Brainstem proteome of 10-day-old Pex2 knockout versus control mice

Pex2 encodes a peroxisomal membrane ubiquitin ligase that is essential for importing matrix enzymes into peroxisomes. Mice lacking it lack functional peroxisomes and model Zellweger syndrome. On this mixed genetic background some knockout pups survive to postnatal day 10. Here the brainstem of knockouts was compared with that of littermates carrying one or two intact Pex2 copies.

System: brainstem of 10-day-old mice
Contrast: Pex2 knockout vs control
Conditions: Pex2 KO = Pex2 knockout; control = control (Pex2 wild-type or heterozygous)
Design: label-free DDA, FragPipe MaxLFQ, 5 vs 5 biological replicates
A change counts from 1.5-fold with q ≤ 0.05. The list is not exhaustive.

Of 3287 proteins compared, 25 were higher and 37 lower in “Pex2 KO” than in “control”.

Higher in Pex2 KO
Symbol	Protein name	Factor	Replicates agreeing
Afp	Alpha-fetoprotein	4x	5/5
Agt	Angiotensinogen	3.1x	5/5
Mlf2	Myeloid leukemia factor 2	3x	5/5
Tnc	Tenascin	2.3x	5/5
Crot	Peroxisomal carnitine O-octanoyltransferase	2.3x	5/5
Gstm1	Glutathione S-transferase Mu 1	1.8x	5/5
Ncan	Neurocan core protein	1.8x	5/5
Pnck	Calcium/calmodulin-dependent protein kinase type 1B	1.7x	5/5
Rbm3	RNA-binding protein 3	1.7x	5/5
Cirbp	Cold-inducible RNA-binding protein	1.7x	5/5
Cat	Catalase	1.7x	5/5
Acsl4	Long-chain-fatty-acid--CoA ligase 4	1.7x	5/5
Fkbp5	Peptidyl-prolyl cis-trans isomerase FKBP5	1.7x	5/5
Stmn3	Stathmin-3	1.6x	5/5
Cpe	Carboxypeptidase E	1.6x	5/5
Stk32c	Serine/threonine-protein kinase 32C	1.6x	5/5
H2-D1	H-2 class I histocompatibility antigen, D-B alpha chain	1.6x	5/5
Stmn1	Stathmin	1.6x	5/5
Matn4	Matrilin-4	1.5x	5/5
Cxadr	Coxsackievirus and adenovirus receptor homolog	1.5x	5/5
Pafah1b3	Platelet-activating factor acetylhydrolase IB subunit alpha1	1.5x	5/5
Vgf	Neurosecretory protein VGF	1.5x	5/5
Chl1	Neural cell adhesion molecule L1-like protein	1.5x	5/5
Rasgrp2	RAS guanyl-releasing protein 2	1.5x	5/5
Gfap	Glial fibrillary acidic protein	1.5x	5/5

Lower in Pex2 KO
Symbol	Name	Factor	Replicates agreeing
Hsd17b4	Peroxisomal multifunctional enzyme type 2	5.8x	5/5
Scp2	Sterol carrier protein 2	4.9x	5/5
Acox1	Peroxisomal acyl-coenzyme A oxidase 1	3.8x	5/5
Serpina1a	Alpha-1-antitrypsin 1-1	3.1x	4/4
Tf	Serotransferrin	2.6x	5/5
Agps	Alkyldihydroxyacetonephosphate synthase, peroxisomal	2.6x	5/5
C3	Complement C3	2.4x	5/5
Fga	Fibrinogen alpha chain	2.4x	5/5
Serpina1b	Alpha-1-antitrypsin 1-2	2.3x	5/5
Pzp	Pregnancy zone protein	2.3x	5/5
Fgg	Fibrinogen gamma chain	2.2x	4/4
Abcd3	ATP-binding cassette sub-family D member 3	2.2x	5/5
Ugt8	2-hydroxyacylsphingosine 1-beta-galactosyltransferase	2.2x	5/5
Serpinh1	Serpin H1	2.1x	5/5
Ermn	Ermin	1.9x	4/4
Gab1	GRB2-associated-binding protein 1	1.9x	4/4
Alb	Albumin	1.9x	5/5
Plp1	Myelin proteolipid protein	1.9x	5/5
Ube2j1	Ubiquitin-conjugating enzyme E2 J1	1.8x	5/5
Ttr	Transthyretin	1.8x	5/5
Micall1	MICAL-like protein 1	1.7x	5/5
Kcnj10	ATP-sensitive inward rectifier potassium channel 10	1.7x	3/3
Acaa1a	3-ketoacyl-CoA thiolase A, peroxisomal	1.7x	5/5
Dhrs4	Dehydrogenase/reductase SDR family member 4	1.6x	5/5
Enpp6	Glycerophosphocholine cholinephosphodiesterase ENPP6	1.6x	5/5
Cnp	2',3'-cyclic-nucleotide 3'-phosphodiesterase	1.6x	5/5
Ndufb8	NADH dehydrogenase [ubiquinone] 1 beta subcomplex subunit 8, mitochondrial	1.6x	4/4
Ca2	Carbonic anhydrase 2	1.6x	5/5
Sdf2l1	Stromal cell-derived factor 2-like protein 1	1.6x	5/5
Hsdl2	Hydroxysteroid dehydrogenase-like protein 2	1.6x	5/5
Slc38a3	Sodium-coupled neutral amino acid transporter 3	1.6x	5/5
Pcna	Proliferating cell nuclear antigen	1.6x	2/2
Hmgcs1	Hydroxymethylglutaryl-CoA synthase, cytoplasmic	1.5x	5/5
Tcea1	Transcription elongation factor A protein 1	1.5x	5/5
Selenof	Selenoprotein F	1.5x	4/4
Pacsin2	Protein kinase C and casein kinase substrate in neurons protein 2	1.5x	5/5
Specc1	Cytospin-B	1.5x	5/5

Peroxisomal matrix enzymes of fatty acid beta-oxidation and ether lipid synthesis (Hsd17b4, Scp2, Acox1, Agps, Acaa1a) and the peroxisomal transporter Abcd3 are lower, while catalase is higher. Myelin and oligodendrocyte proteins such as Plp1, Cnp, Ugt8 and ermin are reduced, fitting the hypomyelination of these mice. Plasma proteins (albumin, transferrin, fibrinogens, alpha-1-antitrypsin) are lower and alpha-fetoprotein is higher, which likely reflects blood content and systemic, including hepatic, changes rather than brain cells.